# CG9471-RA, CG9471, isoform A, Drosophila melanogaster

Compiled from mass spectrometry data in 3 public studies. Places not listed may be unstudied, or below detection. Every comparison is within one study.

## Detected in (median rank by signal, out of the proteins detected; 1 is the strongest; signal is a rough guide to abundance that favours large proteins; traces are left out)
- head: rank 1800 of 5300 (1 study)
- S2R+ cells: rank 1600 of 4200 (1 study)
- midgut: rank 1400 of 2400 (1 study)